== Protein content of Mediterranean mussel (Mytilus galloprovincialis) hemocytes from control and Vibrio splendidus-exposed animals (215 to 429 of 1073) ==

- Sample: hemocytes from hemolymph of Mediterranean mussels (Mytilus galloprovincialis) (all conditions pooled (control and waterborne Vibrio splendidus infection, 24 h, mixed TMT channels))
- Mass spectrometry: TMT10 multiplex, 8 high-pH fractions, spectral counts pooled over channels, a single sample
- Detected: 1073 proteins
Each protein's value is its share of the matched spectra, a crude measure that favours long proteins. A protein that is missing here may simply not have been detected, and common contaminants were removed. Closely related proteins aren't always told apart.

MGAL_10B032881 (Actin-related protein 2/3 complex subunit 5) [A0A8B6DAL8]: 0.11%; MGAL_10B047496 (Actin-related protein 2/3 complex subunit 4) [A0A8B6DGJ7]: 0.11%; MGAL_10B013957 (Succinate dehydrogenase [ubiquinone] iron-sulfur subunit, mitochondrial) [A0A8B6BH70]: 0.11%; MGAL_10B033051 (calcium/calmodulin-dependent protein kinase) [A0A8B6CT41]: 0.11%; MGAL_10B014376 (Uncharacterized protein) [A0A8B6HNV5]: 0.11%; MGAL_10B087486 (60S ribosomal protein L7a) [A0A8B6FKT0]: 0.11%; MGAL_10B015220 (P-type domain-containing protein) [A0A8B6D9K2]: 0.11%; MGAL_10B073787 (14-3-3 protein epsilon) [A0A8B6CCD5]: 0.11%; MGAL_10B065022 (STE20-like kinase) [A0A8B6CCH4]: 0.11%; MGAL_10B084711 (Amine oxidase domain-containing protein) [A0A8B6G0H6]: 0.11%; MGAL_10B047072 (Ras homolog gene family, member A) [A0A8B6G0T3]: 0.11%; MGAL_10B048401 (ATP-dependent RNA helicase DOB1) [A0A8B6BZH3]: 0.11%; MGAL_10B005797 (Fibrinogen C-terminal domain-containing protein) [A0A8B6E316]: 0.11%; MGAL_10B028679 (Serine/threonine-protein phosphatase 2A regulatory subunit A) [A0A8B6HB25]: 0.11%; MGAL_10B054994 (Copine-3) [A0A8B6HA48]: 0.11%; MGAL_10B065752 (Thiaminase-2/PQQC domain-containing protein) [A0A8B6EB99]: 0.11%.
MGAL_10B037649 (Protein DEK) [A0A8B6DCF7]: 0.11%; MGAL_10B088256 (Large ribosomal subunit protein uL11) [A0A8B6CEW5]: 0.11%; MGAL_10B054213 (Large ribosomal subunit protein uL1) [A0A8B6CGB4]: 0.11%; MGAL_10B085042 (Coatomer subunit alpha) [A0A8B6EAM9]: 0.11%; P91958 (Tropomyosin): 0.11%; MGAL_10B035440 (Small subunit ribosomal protein S14e) [A0A8B6EGQ2]: 0.11%; MGAL_10B072750 (Small ribosomal subunit protein uS5) [A0A8B6HN22]: 0.11%; MGAL_10B003200 (Small ribosomal subunit protein uS15) [A0A8B6D7T2]: 0.11%; MGAL_10B085388 (Guanine nucleotide-binding protein G(I)/G(S)/G(T) subunit beta-1) [A0A8B6ERM7]: 0.11%; MGAL_10B001081 (non-specific serine/threonine protein kinase) [A0A8B6HD03]: 0.11%; MGAL_10B032146 (Cystatin domain-containing protein) [A0A8B6CUI6]: 0.11%; MGAL_10B004338 (ADF-H domain-containing protein) [A0A8B6CBH0]: 0.11%; A0A0K0YB38 (THY domain-containing protein-1): 0.098%; O96064 (Paramyosin): 0.098%; MGAL_10B086701 (Large subunit ribosomal protein L3e) [A0A8B6D622]: 0.098%; MGAL_10B036410 (Serine racemase) [A0A8B6D8G7]: 0.098%.
MGAL_10B077379 (EF-hand domain-containing protein) [A0A8B6GMK6]: 0.098%; MGAL_10B080209 (Mesencephalic astrocyte-derived neurotrophic factor homolog) [A0A8B6DAP3]: 0.098%; MGAL_10B090487 (Small subunit ribosomal protein S5e) [A0A8B6CES0]: 0.098%; MGAL_10B014739 (Small ribosomal subunit protein uS2) [A0A8B6EKC0]: 0.098%; MGAL_10B038734 (Dyp-type peroxidase C-terminal domain-containing protein) [A0A8B6GYJ9]: 0.098%; MGAL_10B063881 (Serine/threonine-protein phosphatase) [A0A8B6HGT0]: 0.098%; MGAL_10B074132 (Insulin-like growth factor 2 mRNA-binding protein 1) [A0A8B6DGX5]: 0.098%; MGAL_10B044527 (Matrix metalloproteinase-17 (Membrane-inserted)) [A0A8B6CG54]: 0.098%; MGAL_10B020145 (Eukaryotic translation initiation factor 3 subunit C) [A0A8B6D4L3]: 0.098%; MGAL_10B091605 (Myosin heavy chain) [A0A8B6F4D6]: 0.098%; MGAL_10B037537 (glutamate dehydrogenase) [A0A8B6DQP9]: 0.098%; MGAL_10B067460 (WSC domain-containing protein) [A0A8B6EF31]: 0.098%; MGAL_10B079297 (lysozyme) [A0A8B6D5E9]: 0.098%; MGAL_10B068583 (Vitellogenin domain-containing protein) [A0A8B6DJL7]: 0.098%; MGAL_10B004860 (Cystatin domain-containing protein) [A0A8B6CU16]: 0.098%; MGAL_10B016136 (Parvin) [A0A8B6E2B2]: 0.098%.
MgC1q5 (Putative C1q domain containing protein MgC1q5) [F0V442]: 0.098%; MGAL_10B046751 (BTB domain-containing protein) [A0A8B6D188]: 0.098%; MGAL_10B047468 (Eukaryotic translation initiation factor 3 subunit A) [A0A8B6EYI6]: 0.098%; MGAL_10B092176A (Hypoxia up-regulated protein 1) [A0A8B6D4X4]: 0.098%; MGAL_10B007732 (K Homology domain-containing protein) [A0A8B6CAW3]: 0.098%; MGAL_10B000810 (Histone H2A) [A0A8B6F4A1]: 0.098%; MGAL_10B001951 (Microtubule-associated protein 1) [A0A8B6FCP0]: 0.098%; MGAL_10B048999 (Cullin-associated NEDD8-dissociated protein 1) [A0A8B6GZC3]: 0.098%; MGAL_10B033962 (DEP domain-containing protein) [A0A8B6E0F9]: 0.098%; MGAL_10B077300 (Translation initiation factor 4E) [A0A8B6BYL3]: 0.098%; MGAL_10B039014 (Tropomodulin) [A0A8B6EPT1]: 0.098%; MGAL_10B042941 (Coatomer subunit delta) [A0A8B6E248]: 0.098%; MGAL_10B065918 (SUEL-type lectin domain-containing protein) [A0A8B6CG91]: 0.098%; MGAL_10B085667 (5'-AMP-activated protein kinase subunit beta-1) [A0A8B6BQ82]: 0.089%; MGAL_10B047657 (Allograft inflammatory factor 1) [A0A8B6C981]: 0.089%; MGAL_10B089954 (Suppressor of tumorigenicity protein 13) [A0A8B6DGK3]: 0.089%.
MGAL_10B044516 (Small ribosomal subunit protein eS19) [A0A8B6HL62]: 0.089%; MGAL_10B087621 (Heterogeneous nuclear ribonucleoprotein L) [A0A8B6DVD9]: 0.089%; MGAL_10B071448 (Large ribosomal subunit protein uL13) [A0A8B6G7J5]: 0.089%; MGAL_10B086281 (Large ribosomal subunit protein eL14) [A0A8B6G756]: 0.089%; MGAL_10B001793 (Niemann-Pick C2 protein) [A0A8B6F0S7]: 0.089%; MGAL_10B057999 (MD-2-related lipid-recognition domain-containing protein) [A0A8B6HSA5]: 0.089%; MGAL_10B088510 (Peroxiredoxin-5) [A0A8B6GKK6]: 0.089%; MGAL_10B053474 (Mitogen-activated protein kinase) [A0A8B6BY54]: 0.089%; MGAL_10B084534 (EH domain-containing protein 1) [A0A8B6D865]: 0.089%; MGAL_10B061238 (60S ribosomal protein L18a) [A0A8B6F3Z0]: 0.089%; apelB (Apextrin-like protein) [G0YL86]: 0.089%; MGAL_10B078423 (TPM domain-containing protein) [A0A8B6H245]: 0.089%; MGAL_10B003826 (Leucine-rich repeat-containing protein 16) [A0A8B6BI20]: 0.089%; MGAL_10B057153 (Cytosolic nonspecific dipeptidase) [A0A8B6GU63]: 0.089%; MGAL_10B071331 (Glucose-6-phosphate isomerase) [A0A8B6H328]: 0.089%; MGAL_10B001456 (Heat shock 70kDa protein 4) [A0A8B6HQH7]: 0.089%.
MGAL_10B067948 (SH3 domain-binding glutamic acid-rich protein) [A0A8B6E8T3]: 0.089%; MGAL_10B044191 (Dihydrolipoyl dehydrogenase) [A0A8B6DQH5]: 0.089%; MGAL_10B084019 (Lupus La protein) [A0A8B6G660]: 0.089%; MGAL_10B094102 (non-specific serine/threonine protein kinase) [A0A8B6HFZ0]: 0.089%; MGAL_10B044968 (Septin) [A0A8B6BFN0]: 0.089%; MGAL_10B003077 (Microtubule-associated protein RP/EB family member 1) [A0A8B6D1I6]: 0.089%; MGAL_10B073319 (Disease resistance R13L4/SHOC-2-like LRR domain-containing protein) [A0A8B6FMJ2]: 0.089%; TCTP (Translationally-controlled tumor protein homolog) [G9G141]: 0.089%; AM593_02179 (Nucleolar protein 56) [A0A3L5TU74]: 0.089%; MGAL_10B047175 (Uncharacterized protein) [A0A8B6FZK4]: 0.089%; MGAL_10B028600 (RNA helicase) [A0A8B6HFM6]: 0.089%; MGAL_10B009401 (Hephaestin) [A0A8B6EFS3]: 0.089%; MGAL_10B087462 (Neuronal guanine nucleotide exchange factor) [A0A8B6H6B5]: 0.089%; MGAL_10B044432 (Alanine--tRNA ligase) [A0A8B6C9A5]: 0.089%; MGAL_10B017490 (Drebrin-like protein) [A0A8B6H197]: 0.089%; MGAL_10B038442 (Serine/threonine-protein phosphatase) [A0A8B6EPD3]: 0.089%.
MGAL_10B073723 (rRNA 2'-O-methyltransferase fibrillarin) [A0A8B6ENU1]: 0.089%; MGAL_10B040864 (Nucleoside diphosphate kinase) [A0A8B6EKU7]: 0.081%; MGAL_10B089532 (Large ribosomal subunit protein eL6) [A0A8B6EI40]: 0.081%; MGAL_10B081051 (EF-hand domain-containing protein) [A0A8B6GHX8]: 0.081%; MGAL_10B025253 (Serpin domain-containing protein) [A0A8B6FZA3]: 0.081%; MgC1q4 (Putative C1q domain containing protein MgC1q4) [F0V441]: 0.081%; MGAL_10B091183 (Nucleosome assembly protein 1-like 1) [A0A8B6DP77]: 0.081%; MGAL_10B088761 (RRM domain-containing protein) [A0A8B6H7K9]: 0.081%; MGAL_10B015146 (Uncharacterized protein) [A0A8B6CXK0]: 0.081%; MGAL_10B090571 (peptidylprolyl isomerase) [A0A8B6EBJ6]: 0.081%; MgC1q44 (Putative C1q domain containing protein MgC1q44) [F0V481]: 0.081%; AM593_01448 (Uncharacterized protein) [A0A3R5Q379]: 0.081%; MGAL_10B035843 (F-actin-capping protein subunit alpha) [A0A8B6DYJ0]: 0.081%; MGAL_10B078571 (Beta-ureidopropionase) [A0A8B6BRQ2]: 0.081%; MGAL_10B054150 (Small ribosomal subunit protein eS17) [A0A8B6CSI5]: 0.081%; MGAL_10B038501 (Fibrinogen C-terminal domain-containing protein) [A0A8B6G6L1]: 0.081%.
MGAL_10B024109 (KH domain-containing, RNA-binding, signal transduction-associated protein 2) [A0A8B6BSC1]: 0.081%; MGAL_10B002447 (Large ribosomal subunit protein uL2) [A0A8B6C5C7]: 0.081%; MGAL_10B055204 (Large ribosomal subunit protein uL15) [A0A8B6G5G8]: 0.081%; MGAL_10B031759 (Elongation factor 1-delta) [A0A8B6E013]: 0.081%; MGAL_10B080115 (Guanine nucleotide-binding protein G(O) subunit alpha) [A0A8B6BYM8]: 0.081%; MGAL_10B073962 (protein-tyrosine-phosphatase) [A0A8B6CWI5]: 0.081%; MGAL_10B071074 (RNA-binding protein Musashi) [A0A8B6E2E1]: 0.081%; MGAL_10B061317 (START domain-containing protein) [A0A8B6H4U1]: 0.081%; MGAL_10B045549 (Tyrosine-protein kinase shark) [A0A8B6FTS3]: 0.081%; MGAL_10B026679 (Apextrin C-terminal domain-containing protein) [A0A8B6EPD9]: 0.081%; MGAL_10B050492 (Heat shock 70 kDa protein) [A0A8B6ET28]: 0.081%; MGAL_10B004795 (E2 ubiquitin-conjugating enzyme) [A0A8B6HL49]: 0.081%; MGAL_10B072540 (Ras-related protein Rab-1A) [A0A8B6HND2]: 0.081%; MGAL_10B040715 (C-type lectin domain-containing protein) [A0A8B6CUX6]: 0.081%; MGAL_10B025491 (Periplasmic divalent cation tolerance protein) [A0A8B6HSX7]: 0.081%; MGAL_10B092212B (Reticulocalbin-3) [A0A8B6GTW9]: 0.081%.
MGAL_10B033404 (Serine/threonine-protein phosphatase) [A0A8B6EGP9]: 0.081%; MGAL_10B008791 (Heterogeneous nuclear ribonucleoprotein K) [A0A8B6C7U1]: 0.081%; MGAL_10B061494 (NADH-ubiquinone oxidoreductase 75 kDa subunit, mitochondrial) [A0A8B6H6W6]: 0.081%; MGAL_10B083983 (dihydropyrimidinase) [A0A8B6H9E3]: 0.081%; MGAL_10B060904 (Uncharacterized protein) [A0A8B6ECQ5]: 0.081%; MGAL_10B050588 (CYRIA/CYRIB Rac1 binding domain-containing protein) [A0A8B6FTK4]: 0.081%; MGAL_10B074680 (Nuclear migration protein nudC) [A0A8B6GXZ3]: 0.081%; MGAL_10B041098 (MACPF domain-containing protein) [A0A8B6H884]: 0.081%; MGAL_10B071477 (ADP-ribosylation factor) [A0A8B6D2T4]: 0.081%; MHC (Myosin heavy chain) [Q9U0S7]: 0.081%; MGAL_10B031643 (Uncharacterized protein) [A0A8B6FV73]: 0.081%; MGAL_10B069192 (Myosin I) [A0A8B6C3L8]: 0.081%; MGAL_10B013425 (Neurexin) [A0A8B6FDZ2]: 0.081%; MGAL_10B048940 (Template-activating factor I) [A0A8B6HGW7]: 0.081%; MGAL_10B005528 (Large ribosomal subunit protein uL6) [A0A8B6D5A0]: 0.081%; MGAL_10B057599 (RRM domain-containing protein) [A0A8B6C968]: 0.081%.
MGAL_10B025050 (Uncharacterized protein) [A0A8B6DXL8]: 0.081%; MGAL_10B050709 (Uncharacterized protein) [A0A8B6G8Y8]: 0.081%; MGAL_10B047040 (Neurocan core protein) [A0A8B6CG38]: 0.081%; MGAL_10B066712 (Dolichyl-diphosphooligosaccharide--protein glycosyltransferase subunit 1) [A0A8B6DCU4]: 0.081%; MGAL_10B069529 (Uncharacterized protein) [A0A8B6HE35]: 0.081%; MGAL_10B019110 (VWFA domain-containing protein) [A0A8B6EJR9]: 0.081%; MGAL_10B049408 (Ras-related protein Rab-35) [A0A8B6G941]: 0.081%; MGAL_10B027960 (phenylalanine--tRNA ligase) [A0A8B6EBF2]: 0.081%; MGAL_10B039074 (Arginine kinase) [A0A8B6G3L2]: 0.081%; MGAL_10B032800 (Acetyl-CoA hydrolase) [A0A8B6EXG2]: 0.081%; MGAL_10B076451 (Cathepsin B-like cysteine proteinase) [A0A8B6DHE3]: 0.073%; MGAL_10B071292 (Proteasome subunit beta) [A0A8B6CKU0]: 0.073%; MGAL_10B067307 (superoxide dismutase) [A0A8B6HN15]: 0.073%; MGAL_10B014845 (NADP-dependent oxidoreductase domain-containing protein) [A0A8B6GIM7]: 0.073%; MGAL_10B006662 (Large subunit ribosomal protein L18e) [A0A8B6FZD9]: 0.073%; MGAL_10B070013 (Apextrin C-terminal domain-containing protein) [A0A8B6EE30]: 0.073%.
MGAL_10B035934 (Charged multivesicular body protein 4) [A0A8B6C563]: 0.073%; MGAL_10B075712 (Large ribosomal subunit protein eL33) [A0A8B6D618]: 0.073%; MGAL_10B001412 (Arp2/3 complex 41 kDa subunit) [A0A8B6FA18]: 0.073%; AM593_08842 (Apextrin C-terminal domain-containing protein) [A0A3L5TSM3]: 0.073%; MGAL_10B054381 (Small nuclear ribonucleoprotein Sm D2) [A0A8B6F648]: 0.073%; MGAL_10B048797 (Dihydropteridine reductase) [A0A8B6E8V1]: 0.073%; MGAL_10B081062 (Cytochrome c oxidase subunit 5b) [A0A8B6G2D2]: 0.073%; MGAL_10B058878 (peptidylprolyl isomerase) [A0A8B6FDL4]: 0.073%; MGAL_10B028961 (Uncharacterized protein) [A0A8B6BNF5]: 0.073%; MGAL_10B036546 (ATP synthase subunit gamma) [A0A8B6GU32]: 0.073%; MGAL_10B042068 (Malate dehydrogenase) [A0A8B6C2Y2]: 0.073%; MGAL_10B024058 (Kindlin 2) [A0A8B6HSW4]: 0.073%; MGAL_10B074742 (UPAR/Ly6 domain-containing protein) [A0A8B6CRP3]: 0.073%; MGAL_10B090828 (Beta-galactosidase) [A0A8B6G6H2]: 0.073%; MGAL_10B023822 (C-type lectin domain family 10 member A) [A0A8B6F8K4]: 0.073%; MGAL_10B083871 (Poly [ADP-ribose] polymerase) [A0A8B6CDI4]: 0.073%.
MGAL_10B036315 (Annexin) [A0A8B6HKX6]: 0.073%; MGAL_10B067305 (26S proteasome regulatory subunit N6) [A0A8B6CCJ8]: 0.073%; MGAL_10B034809 (Calcium-transporting ATPase) [A0A8B6G4E0]: 0.073%; MGAL_10B034539 (C1q domain-containing protein) [A0A8B6BSF4]: 0.073%; MGAL_10B062376 (V-type H+-transporting ATPase subunit E) [A0A8B6C2G0]: 0.073%; MGAL_10B009541 (Large ribosomal subunit protein eL24) [A0A8B6C757]: 0.073%; MGAL_10B031547 (S-(hydroxymethyl)glutathione dehydrogenase) [A0A8B6DW19]: 0.073%; MGAL_10B017415 (EF-hand domain-containing protein) [A0A8B6ELY9]: 0.073%; MGAL_10B074769 (26S proteasome non-ATPase regulatory subunit 2) [A0A8B6HPY9]: 0.073%; MGAL_10B092318 (WD repeat and coiled-coil-containing protein) [A0A8B6GRE2]: 0.073%; MGAL_10B041924 (Pyruvate carboxylase) [A0A8B6G4G5]: 0.073%; MGAL_10B011361 (Saposin) [A0A8B6D1D5]: 0.073%; MGAL_10B046927 (Maltase-glucoamylase) [A0A8B6EQ07]: 0.073%; MGAL_10B076908 (Obg-like ATPase 1) [A0A8B6FBK7]: 0.073%; MGAL_10B058556 (long-chain-fatty-acid--CoA ligase) [A0A8B6EWM2]: 0.073%; MGAL_10B045249 (26S proteasome regulatory subunit T5) [A0A8B6BJ64]: 0.073%.
MGAL_10B064846 (Dolichyl-diphosphooligosaccharide--protein glycosyltransferase 48 kDa subunit) [A0A8B6EYM9]: 0.073%; A0A140D2S1 (eIF4G): 0.073%; MGAL_10B092243A (C-type lectin domain-containing protein) [A0A8B6CV91]: 0.073%; MGAL_10B022145 (Cysteine dioxygenase) [A0A8B6HPZ2]: 0.073%; MGAL_10B046523 (RRM domain-containing protein) [A0A8B6ELI7]: 0.073%; MGAL_10B083291 (alanine transaminase) [A0A8B6CBI6]: 0.073%; MGAL_10B061959 (Succinate--CoA ligase) [A0A8B6DSZ3]: 0.073%; MGAL_10B039027 (small monomeric GTPase) [A0A8B6HJD2]: 0.073%; MGAL_10B040381 (small monomeric GTPase) [A0A8B6H9Y1]: 0.065%; MGAL_10B002301 (40S ribosomal protein S7) [A0A8B6BRR2]: 0.065%; MGAL_10B059733 (Ferritin) [A0A8B6CCH6]: 0.065%; MGAL_10B005941 (Putative transcription factor) [A0A8B6G567]: 0.065%; MGAL_10B009147 (Small subunit ribosomal protein S10e) [A0A8B6F519]: 0.065%; MGAL_10B009204 (Uncharacterized protein) [A0A8B6ENC1]: 0.065%; MGAL_10B052273 (Gastric intrinsic factor) [A0A8B6DXW2]: 0.065%; MGAL_10B002524 (Histone H2A) [A0A8B6DIA6]: 0.065%.
MGAL_10B029839 (DNA endonuclease RBBP8) [A0A8B6EYW9]: 0.065%; MGAL_10B061230 (GTP-binding nuclear protein) [A0A140H125]: 0.065%; MGAL_10B003470 (Prohibitin) [A0A8B6BJW5]: 0.065%; MGAL_10B060270 (Poly [ADP-ribose] polymerase) [A0A8B6H7E1]: 0.065%; MGAL_10B090586 (Polypyrimidine tract-binding protein 1) [A0A8B6BKT4]: 0.065%; MGAL_10B032605 (Signal peptidase complex catalytic subunit SEC11) [A0A8B6BZM8]: 0.065%; MGAL_10B003447 (Cellular nucleic acid-binding protein) [A0A8B6EM47]: 0.065%.